Gallus gallus RPL13 Large ribosomal subunit protein eL13

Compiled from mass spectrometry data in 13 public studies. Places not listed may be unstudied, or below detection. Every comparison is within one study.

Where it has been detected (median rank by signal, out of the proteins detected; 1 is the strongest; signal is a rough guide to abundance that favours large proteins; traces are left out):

  chondrogenic micromass culture	#76 of 5900 (1 study)
  midbrain	#79 of 5800 (1 study)
  liver	#64 of 3300 (2 studies, 53 to 75)
  skeletal muscle	#37 of 1000 (1 study)
  DT40 cells	#100 of 5100 (2 studies, 81 to 120)
  DF-1 cells (Gallus gallus with Infectious bursal disease virus)	#120 of 2900 (1 study)
  upper beak epithelium	#100 of 1500 (1 study)
  DF-1 cells	#160 of 2800 (1 study)
  egg tooth	#120 of 1400 (1 study)
  bursa of Fabricius (Gallus gallus with Reticuloendotheliosis virus)	#410 of 5600 (1 study)
  brain	#460 of 6300 (1 study)
  embryonic fibroblasts	#420 of 2300 (1 study)
  breast muscle	#520 of 1300 (1 study)

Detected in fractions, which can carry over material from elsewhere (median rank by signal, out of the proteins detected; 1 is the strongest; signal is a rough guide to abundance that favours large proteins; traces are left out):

  DT40 cells, chromatin	#220 of 4200 (1 study)

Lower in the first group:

  chondrogenic micromass cultures from chicken embryonic limb bud chondroprogenitor cells | day 15 vs day 1 of chondrogenic culture | 1.7x (n=3)
  chondrogenic micromass cultures from chicken embryonic limb bud chondroprogenitor cells | day 6 vs day 1 of chondrogenic culture | 3.4x (n=3)

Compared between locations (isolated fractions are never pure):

  Gallus gallus embryo cells | migrasomes (collagen) vs cell body | 2.6x higher (n=3)